== TG 18:1_34:6 ==

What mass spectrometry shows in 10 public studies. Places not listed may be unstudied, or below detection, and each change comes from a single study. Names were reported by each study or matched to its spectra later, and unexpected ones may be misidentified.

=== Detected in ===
- blood plasma (Homo sapiens)	3 studies
- blood serum (Homo sapiens)	1 study
- umbilical cord blood plasma (Homo sapiens)	1 study
- MCF-7 cells (Homo sapiens)	1 study
- T-47D cells (Homo sapiens)	1 study
- A549 cells (Homo sapiens)	1 study
- bone marrow-derived macrophages (Mus musculus)	1 study
- liver (Mus musculus)	1 study
- white adipose tissue (Myotis lucifugus)	1 study

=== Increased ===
- bone marrow-derived macrophages from male C57BL/6J mice | TLR7 ligand (48 h) vs untreated | quantified only in TLR7 (n=4)
- bone marrow-derived macrophages from male C57BL/6J mice | TLR2 ligand (48 h) vs no ligand, both preloaded with acetylated LDL | 1.6x (n=4)
- bone marrow-derived macrophages from male C57BL/6J mice | TLR3 ligand (48 h) vs no ligand, both preloaded with acetylated LDL | 2.9x (n=4)
- bone marrow-derived macrophages from male C57BL/6J mice | TLR4 ligand (48 h) vs no ligand, both preloaded with acetylated LDL | 5.1x (n=4); this study has 2 more such comparisons
- bone marrow-derived macrophages differentiated in culture from C57BL/6J mice | TLR2 ligand (48 h) vs untreated | 3.2x (n=4)
- bone marrow-derived macrophages differentiated in culture from C57BL/6J mice | TLR3 ligand (48 h) vs untreated | 6.3x (n=4)
- bone marrow-derived macrophages differentiated in culture from C57BL/6J mice | TLR4 ligand (48 h) vs untreated | 11x (n=4)
- bone marrow-derived macrophages differentiated in culture from C57BL/6J mice | TLR7 ligand (48 h) vs untreated | 7.5x (n=4)
- bone marrow-derived macrophages differentiated in culture from C57BL/6J mice | TLR9 ligand (48 h) vs untreated | 3.6x (n=4)
- bone marrow-derived macrophages from C57BL/6J mice | TLR2 ligand (48 h) vs untreated | quantified only in WT TLR2 (n=4)
- bone marrow-derived macrophages from C57BL/6J mice | TLR7 ligand (48 h) vs untreated | quantified only in WT TLR7 (n=4)
- bone marrow-derived macrophages from C57BL/6J mice | TLR9 ligand (48 h) vs untreated | quantified only in WT TLR9 (n=4)
- bone marrow-derived macrophages from C57BL/6J mice, wild-type | interferon-beta vs untreated | 1.8x (n=4)
- bone marrow-derived macrophages from C57BL/6J mice, wild-type | interferon-gamma vs untreated | 2.3x (n=4)
- bone marrow-derived macrophages from C57BL/6J mice, wild-type | TLR3 ligand vs untreated | 8.1x (n=4)
- bone marrow-derived macrophages from C57BL/6J mice, wild-type | TLR4 ligand vs untreated | 15x (n=4); this study has 2 more such comparisons
- human MCF-7 breast cancer cells | giredestrant plus palbociclib (7 days) vs DMSO | 1.6x (n=4)